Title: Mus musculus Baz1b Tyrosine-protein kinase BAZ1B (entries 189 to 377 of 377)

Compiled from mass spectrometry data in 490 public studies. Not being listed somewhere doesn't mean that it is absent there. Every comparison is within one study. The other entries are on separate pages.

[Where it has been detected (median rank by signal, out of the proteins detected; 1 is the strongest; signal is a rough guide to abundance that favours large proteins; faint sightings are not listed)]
• Hoxb8-derived macrophages: rank 2200 of 5100 (2 studies, 1800 to 2600)
• cerebellum: rank 2400 of 6000 (7 studies, 1500 to 2900)
• hippocampal CA pyramidal cell layer: rank 1900 of 3800 (1 study)
• proximal colon: rank 2400 of 5900 (1 study)
• testis: rank 2600 of 7200 (3 studies, 1600 to 3000)
• bone marrow-derived dendritic cells: rank 1700 of 2900 (2 studies, 1600 to 1700)
• back skin: rank 1900 of 3600 (1 study)
• lung: rank 2500 of 6300 (13 studies, middle half 1900 to 2900)
• striatum: rank 2700 of 7700 (2 studies, 1200 to 4300)
• cardiac endothelial cells: rank 1500 of 2100 (1 study)
• thalamus: rank 3000 of 8800 (1 study)
• heart left ventricle: rank 2000 of 4000 (2 studies, 980 to 3000)
• stomach: rank 2800 of 7700 (3 studies, 2400 to 3300)
• cortical cultures: rank 2100 of 4200 (1 study)
• right atrium: rank 2400 of 5500 (2 studies, 2100 to 2600)
• kidney: rank 2600 of 6600 (11 studies, middle half 2000 to 3900)
• BV-2 cells: rank 2600 of 6200 (3 studies, 1400 to 3500)
• adipose tissue: rank 2700 of 6500 (1 study)
• liver: rank 2500 of 5700 (43 studies, middle half 1600 to 3500)
• sciatic nerve: rank 2800 of 7000 (3 studies, 2100 to 3900)
• small intestine: rank 2700 of 6000 (2 studies, 2600 to 2700)
• heart: rank 2500 of 5200 (10 studies, middle half 1900 to 2700)
• alveolar type 2 cells: rank 2100 of 3700 (1 study)
• hippocampus: rank 2800 of 6500 (9 studies, middle half 2800 to 4200)
• cerebral cortex: rank 2900 of 6600 (5 studies, 620 to 4800)
• thoracic aorta: rank 3200 of 7900 (1 study)
• forepaw: rank 2100 of 3500 (1 study)
• left ventricle: rank 2500 of 4900 (3 studies, 2500 to 3200)
• small cell lung cancer cells: rank 2700 of 5700 (1 study)
• skeletal muscle: rank 2900 of 6500 (3 studies, 230 to 4400)
• cancer-associated fibroblasts: rank 2700 of 5500 (1 study)
• epididymal white adipose tissue: rank 2500 of 4800 (3 studies, 2400 to 3800)
• pericytes: rank 2700 of 5000 (1 study)
• ovary: rank 3100 of 6900 (2 studies, 2100 to 4100)
• colon: rank 3400 of 8200 (4 studies, 2500 to 4300)
• left atrium: rank 2700 of 5300 (2 studies, 2100 to 3400)
• pancreatic cancer organoids: rank 2700 of 5100 (1 study)
• large intestine: rank 3300 of 7300 (1 study)
• cultured microglia: rank 3200 of 7000 (1 study)
• quadriceps muscle: rank 2500 of 4000 (1 study)
• subcutaneous white adipose tissue: rank 3100 of 6100 (3 studies, 1800 to 5100)
• gonadal adipose tissue: rank 3200 of 6400 (1 study)
• pancreas: rank 3500 of 7400 (2 studies, 2900 to 4100)
• right ventricle: rank 2900 of 4900 (3 studies, 2600 to 3300)
• subcutaneous adipose tissue: rank 3900 of 8700 (1 study)
• circle of Willis: rank 2600 of 4000 (1 study)
• hippocampal neurons: rank 3600 of 7300 (2 studies, 3500 to 3600)
• calvarial osteoblasts: rank 3000 of 4800 (1 study)
• visceral adipose tissue: rank 4000 of 8700 (1 study)
• kidney tubules: rank 3500 of 6100 (2 studies, 3500 to 3600)
• prefrontal cortex: rank 4000 of 6300 (2 studies, 3500 to 4500)
• hypothalamus: rank 4300 of 7100 (3 studies, 4100 to 4800)
• mini-oocytes: rank 4000 of 6000 (1 study)

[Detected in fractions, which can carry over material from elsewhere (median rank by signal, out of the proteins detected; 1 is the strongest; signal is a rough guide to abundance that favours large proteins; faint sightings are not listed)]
• embryonic stem cells, mitotic chromosomes: rank 48 of 3100 (1 study)
• leptotene/zygotene spermatocytes, chromatin: rank 60 of 1700 (1 study)
• forebrain excitatory neurons, nucleus: rank 85 of 2100 (1 study)
• C2C12 cells, nucleus: rank 210 of 5800 (1 study)
• pluripotent stem cells, chromatin: rank 210 of 5600 (1 study)
• liver, pericentric heterochromatin: rank 150 of 2100 (1 study)
• brain, pericentric heterochromatin: rank 180 of 2800 (1 study)
• embryonic stem cells, chromatin: rank 200 of 3400 (6 studies, 120 to 320)
• early differentiated embryonic stem cells, chromatin: rank 240 of 4200 (1 study)
• embryonic fibroblasts, chromatin gradient fraction 4: rank 180 of 1900 (1 study)
• epiblast stem cells, chromatin: rank 310 of 4000 (1 study)
• embryonic stem cells, nucleus: rank 440 of 4900 (2 studies, 55 to 840)
• embryonic fibroblasts, chromatin gradient fraction 3: rank 220 of 990 (1 study)
• embryonic fibroblasts, chromatin gradient fraction 2: rank 320 of 1900 (1 study)
• retina outer nuclear layer, outer nuclear layer: rank 480 of 3200 (1 study)
• pancreas, soluble fraction: rank 560 of 4000 (1 study)
• iKras PDAC cells, RNA-bound proteins (OOPS interface): rank 560 of 2600 (1 study)
• retina photoreceptor segments, photoreceptor segments: rank 810 of 3000 (1 study)
• liver, nucleus: rank 790 of 2800 (1 study)
• heart, membranes: rank 1100 of 4900 (1 study)
• dermal microvascular endothelial cells, extracellular vesicles: rank 980 of 3300 (1 study)
• stem cells, chromatin: rank 1200 of 4600 (1 study)
• spinal cord, insoluble fraction: rank 1100 of 3800 (1 study)
• cerebral cortex, synaptoneurosomes: rank 1900 of 8600 (1 study)
• bone marrow, membranes: rank 2200 of 8500 (1 study)

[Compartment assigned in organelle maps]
• nucleus, including nuclear pore complex: cortical neurons
• nucleus: liver
• nuclear chromatin: E14TG2a cells
• chromatin: E14TG2a cells

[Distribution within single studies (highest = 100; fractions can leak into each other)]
• blastocyst 100, morula 45, 8-cell embryo 45, late 1-cell embryo 37, down to late 2-cell embryo 16
• microglia 100, cultured microglia 17, BV-2 cells 16
• cerebellum 100, cerebral cortex 36, hippocampus 36
• bone marrow 100, lung 77, small intestine 65, spleen 60, down to heart 41
• paw skin 100, dorsal root ganglion 75, sciatic nerve 8, dorsal spinal cord 7
• fractions of neural stem cells: nucleus 100, whole 6, cytosol 2
• cerebellum 100, olfactory bulb 67, septum 43, tectum 42, down to hippocampus 39

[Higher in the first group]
• 8-cell embryo vs 4-cell embryo [mouse oocytes and preimplantation embryos]: 2.3-fold (n=3)
• blastocyst vs full-grown oocyte [blastocysts from C57BL/6J female x PWK/PhJ male mice, cultured in vitro from 8-cell embryos vs full-grown oocytes of C57BL/6J female mice]: quantified only in Blastocyst (n=2)
• CYLD-deficient vs wild-type, day 4 of reprogramming [mouse embryonic fibroblasts and early iPSC colonies during reprogramming with Yamanaka factors]: 2-fold (n=3)
• 120 h vs 0 h [mouse embryonic stem cell-derived gastruloids]: 1.8-fold (n=3)
• 96 h vs 0 h [mouse embryonic stem cell-derived gastruloids]: 1.5-fold (n=3)
• wild-type Citrobacter rodentium infection vs uninfected [intestinal epithelial cells isolated from the colon of mice]: 1.4-fold (n=2)
• high-fat diet vs normal chow diet [liver of adult male C57BL/6J mice]: 2.1-fold (n=2)
• 24 h 2D culture of primary hepatocytes vs whole liver [primary hepatocytes isolated from liver of adult male C57BL/6NTac mice and 2D-cultured vs liver of adult male C57BL/6NTac mice]: 1.5-fold (n=8)
• round spermatids vs late diplotene spermatocytes [sorted male germ cells from mouse testis]: 1.5-fold (n=3)
• Mov10l1 conditional knockout vs littermate control [testes of adult mice]: 2.3-fold (n=5)

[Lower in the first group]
• LPS + IL-4 stimulation vs naive [primary B cells from mouse lymph nodes, activated in culture]: 1.5-fold (n=3)
• Compound 27 Elovl1 inhibitor (7 days) vs vehicle [membrane fraction of bone marrow cells from INR leukemic mice co-cultured with bone marrow endothelial cells]: 4.2-fold (n=3)
• 4 weeks vs 1 week of age [brain of C57BL/6J mice]: 1.6-fold (n=9)
• C. rodentium-attached vs non-attached cells, wild-type infection at 6 dpi [EpCAM+ colonic epithelial cells sorted from distal colon of C57BL/6 mice]: 1.5-fold (n=3)
• ZNG1 mutant vs wild type, both with Beng50 [cultured mouse cells with mutant ZNG1 vs cultured mouse cells with wild-type ZNG1]: 4.1-fold (n=4)
• cycloheximide (12 h) vs untreated (12 h) [cultured early preimplantation embryos of mice]: quantified only in Control 12 h (n=2)
• high-fat diet-induced obesity vs chow-fed control [inguinal white adipose tissue of adult male C57BL/6J mice]: 2-fold (n=5)
• differentiated enterocyte-like state (Wnt inhibition with IWP-2) vs crypt-like state (Wnt stimulation with CHIR99021) [mini-gut organoids grown from mouse Lgr5+ intestinal stem cells in Matrigel]: 2.2-fold (n=3)
• differentiated (Wnt inhibition, IWP-2) vs crypt-like (Wnt stimulation, CHIR99021) [mini-gut organoids grown in Matrigel from mouse Lgr5+ intestinal stem cells]: 2.2-fold (n=3)
• 4 weeks vs 1 week of age [kidney of C57BL/6J mice]: 2-fold (n=10)
• late 2-cell embryo vs late 1-cell embryo [mouse oocytes and preimplantation embryos]: 2.2-fold (n=3)
• 4 weeks vs 1 week of age [liver of C57BL/6J mice]: 1.7-fold (n=10)
• IgE and IL-4 vs untreated [cultured primary mouse mast cells]: 1.9-fold (n=4)
• IgE, IL-4 and IL-33 vs untreated [cultured primary mouse mast cells]: 1.9-fold (n=4)
• tirapazamine-resistant subline (kept in 5 µM tirapazamine) vs parental line [mouse MH22a hepatoma cells]: 1.4-fold (n=3)
• APP NL-G-F knock-in vs wild type, 12 months old [CD11b-positive microglia isolated from cerebrum of mice]: 1.5-fold (n=3)
• postnatal day 5 vs day 2 [oocytes isolated from mouse ovaries]: 5.1-fold (n=6)
• beta-cell Vps41 knockout vs floxed control [pancreatic islets of female mice]: 1.6-fold (n=3)
• ERK inhibitor (24 h) vs DMSO [primary myoblasts isolated from mouse gastrocnemius muscle and expanded in culture]: 2.2-fold (n=3)

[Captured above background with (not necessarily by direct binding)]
• anti-GR pull-down vs IgG pull-down, in wild-type cells [anti-GR ChIP pull-downs from mouse embryonic fibroblasts]: 2-fold (n=3)
• EdU pulse vs DMSO control, harvested immediately [streptavidin pull-downs of EdU-labelled DNA-bound proteins from murine polyomavirus-infected C57 mouse embryonic fibroblasts]: 60-fold (n=5)
• EdU pulse-chase (2 h) vs DMSO control with 2 h chase [streptavidin pull-downs of EdU-labelled DNA-bound proteins from murine polyomavirus-infected C57 mouse embryonic fibroblasts]: 31-fold (n=5)
• CBX1 reader-BASU pull-down vs nuclear BASU alone [streptavidin pull-downs of nuclear lysates from mouse embryonic stem cells expressing BASU-tagged constructs]: 4.1-fold (n=4)
• CBX7 reader-BASU pull-down vs nuclear BASU alone [streptavidin pull-downs of nuclear lysates from mouse embryonic stem cells expressing BASU-tagged constructs]: 4.7-fold (n=4)
• CBX7-TAF3 dual reader-BASU pull-down vs nuclear BASU alone [streptavidin pull-downs of nuclear lysates from mouse embryonic stem cells expressing BASU-tagged constructs]: 2.6-fold (n=4)
• MBD1 MBD reader-BASU pull-down vs nuclear BASU alone [streptavidin pull-downs of nuclear lysates from mouse embryonic stem cells expressing BASU-tagged constructs]: 3.9-fold (n=4)
• flow-sorted mitotic chromosomes vs mitotic lysate pellet [mitotic lysate pellet of metaphase-arrested mouse E14Tg2a embryonic stem cells]: 8.4-fold (n=3)
• H3K9me3-targeted ProtA-Turbo vs IgG-targeted control, in Suv39h wild-type cells [streptavidin pull-downs after antibody-targeted ProtA-Turbo biotinylation in mouse embryonic stem cells]: 2.1-fold (n=2)
• Smarca5-FLAG pull-down vs untagged wild-type control pull-down [anti-FLAG pull-downs from nuclear lysates of mouse embryonic stem cells]: quantified only in Smarca5-FLAG (n=3)
• EU-labelled vs no-EU control, 0 h of NANOG degradation [EU-RNA click-chemistry pull-downs from mouse embryonic stem cells]: 2.4-fold (n=3)
• TRF2 ChIP vs IgG ChIP [ChIP pull-downs of crosslinked chromatin from mouse liver]: 4-fold (n=4)
• MCM2-TurboID pull-down vs control [streptavidin pull-downs of biotinylated proteins from S-phase synchronized mouse NIH3T3 cells]: 34-fold (n=2)
• POLE3-TurboID pull-down vs control [streptavidin pull-downs of biotinylated proteins from S-phase synchronized mouse NIH3T3 cells]: 87-fold (n=2)
• POLE4-TurboID pull-down vs control [streptavidin pull-downs of biotinylated proteins from S-phase synchronized mouse NIH3T3 cells]: 29-fold (n=2)
• KLF5 antibody pull-down vs IgG control [anti-KLF5 and control IgG immunoprecipitations from mouse trophoblast stem cells]: quantified only in TSC KLF5 (n=3)

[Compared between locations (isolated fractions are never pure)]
• brain capillary fraction vs whole brain lysate [Mus musculus]: 3.6-fold higher (n=4)
• isolated brain endothelial cells vs full brain tissue [Mus musculus]: 48-fold higher (n=4)
• cerebellum vs frontal cortex [Mus musculus]: 2.4-fold higher (n=8)
• GFP-positive interneurons vs GFP-negative cells, both from sham mice [Mus musculus]: 1.8-fold higher (n=6)
• dentate gyrus granule cells vs CA pyramidal cells [Mus musculus]: 2.6-fold higher (n=2)
• dorsal spinal cord vs dorsal root ganglia [Mus musculus]: 10-fold lower (n=6)
• nuclear extract vs cytosolic fraction [fractions of E14 mouse embryonic stem cells]: quantified only in Nuclear extract (n=2)
• villi vs crypts, both pair-fed [Mus musculus]: 2-fold lower (n=7)
• kidney vs liver, ZT4 [Mus musculus nuclear extract]: 2.1-fold lower (n=3)
• pericentric heterochromatin vs whole nuclei, liver [Mus musculus liver]: 27-fold higher (n=3)
• lung vs liver, ZT7 [Mus musculus nuclear extract]: 1.9-fold lower (n=3)
• nucleus vs whole cell input [mouse neural stem cells]: 17-fold higher (n=4)
• nucleus vs cytosol [mouse neural stem cells]: 56-fold higher (n=4)
• podocytes vs endothelial cells [Mus musculus]: 1.6-fold lower (n=5)
• outer nuclear layer vs photoreceptor segments, in control mice [Mus musculus]: 2-fold higher (n=6)
• TIS vs parental cell lysate [Mus musculus T-cell blasts]: 1.8-fold lower (n=3)
• exosomes vs parental cell lysate [Mus musculus T-cell blasts]: 27-fold lower (n=3)
• exosomes vs parental cell lysate [Mus musculus T-cell blasts]: 1.9-fold lower (n=3)

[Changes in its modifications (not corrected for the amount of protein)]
• S1315 phosphorylation (Q9Z277): day 3 vs day 1 after plating, wild-type Erk1 [mouse NIH3T3 cell clones stably expressing human Erk1]: 3.2-fold lower (n=3)
• S1315 phosphorylation (Q9Z277): day 3 vs day 1 after plating, Erk1 R84H [mouse NIH3T3 cell clones stably expressing human Erk1]: 2.8-fold lower (n=3)
• S1338 phosphorylation (Q9Z277): dexamethasone vs untreated, both insulin-stimulated [mouse 3T3-L1 adipocytes differentiated in culture]: 1.6-fold higher (n=4)
• S1338 phosphorylation (Q9Z277): ruxolitinib and EPO vs EPO alone, wild-type JAK2 [mouse Ba/F3 pro-B cells expressing JAK2]: 2.1-fold lower (n=4)
• S1338 phosphorylation (Q9Z277): MEK inhibitor vs DMSO [mouse Ba/F3 pro-B cells expressing JAK2 V617F]: 1.9-fold lower (n=4)
• S1338 phosphorylation (Q9Z277): pilocarpine-induced status epilepticus vs mock treatment, both 4 h after, diazepam given to both [hippocampus of adult male C57BL/6N mice]: 1.4-fold higher (n=4)
• S1338 phosphorylation (Q9Z277): long-acting glucagon analogue vs vehicle, chow diet [liver of mice]: 2.8-fold higher (n=4)
• S1338 phosphorylation (Q9Z277): long-acting glucagon analogue vs vehicle, wild type on high-fat diet [liver of mice]: 2.9-fold higher (n=4)
• S1338 phosphorylation (Q9Z277): Fgfr2 lacking exon 18 overexpression vs GFP [mouse NMuMG mammary epithelial cells stably expressing the indicated construct]: quantified only in GFP control (n=4)
• S1464 phosphorylation (Q9Z277): chronic insulin vs untreated, both insulin-stimulated [mouse 3T3-L1 adipocytes differentiated in culture]: 1.5-fold lower (n=4)
• S1464 phosphorylation (Q9Z277): Fgfr2 lacking exon 18 overexpression vs GFP [mouse NMuMG mammary epithelial cells stably expressing the indicated construct]: 1.6-fold lower (n=4)
• S1464 phosphorylation (Q9Z277): Fgfr2 lacking exon 18 fused to Bicc1 vs full-length Fgfr2 fused to Bicc1 [mouse NMuMG mammary epithelial cells stably expressing the indicated construct]: 1.6-fold lower (n=3)
• S1468 phosphorylation (Q9Z277): chronic insulin vs untreated, both insulin-stimulated [mouse 3T3-L1 adipocytes differentiated in culture]: 1.7-fold lower (n=4)
• S1468 phosphorylation (Q9Z277): 4OHT induction of cRAF-ErT2 (2 h) vs non-induced, both with DMSO [Erk1-knockout, Erk2-null mouse embryonic stem cells expressing analogue-sensitive Erk2 Q103A and inducible cRAF-ErT2]: 1.4-fold lower (n=3)
• S158 phosphorylation (Q9Z277): 450 mOsm/l medium vs 350 mOsm/l control, both at 37 °C [quiescent primary lung fibroblasts from mice, grown to confluence in culture]: 1.5-fold lower (n=2)
• S158 and/or S161 phosphorylation (Q9Z277): JAK2 V617F vs wild-type JAK2, both untreated [mouse Ba/F3 pro-B cells expressing JAK2]: quantified only in V617F untreated (n=4)
• S167 phosphorylation (Q9Z277): JAK2 V617F vs wild-type JAK2, both untreated [mouse Ba/F3 pro-B cells expressing JAK2]: quantified only in V617F untreated (n=4)
• S189 phosphorylation (Q9Z277): insulin stimulation vs no insulin, both untreated [3T3-L1 adipocytes differentiated in culture from fibroblasts]: 2.2-fold higher (n=4)
• S189 phosphorylation (Q9Z277): JAK2 V617F vs wild-type JAK2, both untreated [mouse Ba/F3 pro-B cells expressing JAK2]: quantified only in WT untreated (n=4)
• S189 phosphorylation (Q9Z277): EPO vs untreated, wild-type JAK2 [mouse Ba/F3 pro-B cells expressing JAK2]: 24-fold lower (n=4)
• S189 phosphorylation (Q9Z277): HBSS starvation (1 h) vs fed DMEM, in ULK1-re-expressing cells [ULK1/ULK2 double knockout mouse embryonic fibroblasts]: 1.7-fold lower (n=5)
• S204 phosphorylation (Q9Z277): HBSS starvation (1 h) vs fed DMEM, in ULK1-re-expressing cells [ULK1/ULK2 double knockout mouse embryonic fibroblasts]: 2.2-fold lower (n=5)
• S312 phosphorylation (Q9Z277): pilocarpine-induced status epilepticus vs mock treatment, both 4 h after, diazepam given to both [hippocampus of adult male C57BL/6N mice]: 1.4-fold lower (n=4)
• S325 phosphorylation (Q9Z277): BVD-523 vs no inhibitor, Erk1 R84S, day 3 [mouse NIH3T3 cell clones stably expressing human Erk1]: 2-fold lower (n=3)
• S330 phosphorylation (Q9Z277): HBSS starvation (1 h) vs fed DMEM, in ULK1-re-expressing cells [ULK1/ULK2 double knockout mouse embryonic fibroblasts]: 2.3-fold lower (n=5)
• S345 phosphorylation (Q9Z277): EPO vs untreated, wild-type JAK2 [mouse Ba/F3 pro-B cells expressing JAK2]: 3-fold higher (n=4)
• S345 phosphorylation (Q9Z277): ruxolitinib and EPO vs EPO alone, wild-type JAK2 [mouse Ba/F3 pro-B cells expressing JAK2]: 5.2-fold lower (n=4)
• S361 phosphorylation (Q9Z277): day 3 vs day 1 after plating, Erk1 R84S [mouse NIH3T3 cell clones stably expressing human Erk1]: 3.9-fold higher (n=3)
• S361 phosphorylation (Q9Z277): Fgfr2 lacking exon 18 overexpression vs GFP [mouse NMuMG mammary epithelial cells stably expressing the indicated construct]: quantified only in GFP control (n=4)
• S374 phosphorylation (Q9Z277): quizartinib (24 h) vs untreated [mouse Ba/F3 cells expressing FLT3-ITD with the insertion in the juxtamembrane domain]: 2.2-fold lower (n=4)
• S374 phosphorylation (Q9Z277): HBSS starvation (1 h) vs fed DMEM, in ULK1-re-expressing cells [ULK1/ULK2 double knockout mouse embryonic fibroblasts]: 2.1-fold lower (n=5)
• S374 phosphorylation (Q9Z277): 4OHT induction of cRAF-ErT2 (2 h) vs non-induced, both with DMSO [Erk1-knockout, Erk2-null mouse embryonic stem cells expressing analogue-sensitive Erk2 Q103A and inducible cRAF-ErT2]: 2-fold higher (n=3)
• S374 phosphorylation (Q9Z277): 1-NM-PP1 vs DMSO pretreatment, both with 4OHT induction [Erk1-knockout, Erk2-null mouse embryonic stem cells expressing analogue-sensitive Erk2 Q103A and inducible cRAF-ErT2]: 2-fold lower (n=3)
• S374 phosphorylation (Q9Z277): day 3 vs day 1 after plating, wild-type Erk1 [mouse NIH3T3 cell clones stably expressing human Erk1]: 4.2-fold lower (n=3)
• S706 phosphorylation (Q9Z277): HBSS starvation (1 h) vs fed DMEM, in ULK1-re-expressing cells [ULK1/ULK2 double knockout mouse embryonic fibroblasts]: 1.6-fold lower (n=5)
• S706 and/or S709 phosphorylation (Q9Z277): chronic insulin vs untreated, both insulin-stimulated [mouse 3T3-L1 adipocytes differentiated in culture]: 1.8-fold lower (n=4)
• S709 phosphorylation (Q9Z277): HBSS starvation (1 h) vs fed DMEM, in ULK1-re-expressing cells [ULK1/ULK2 double knockout mouse embryonic fibroblasts]: 1.6-fold lower (n=5)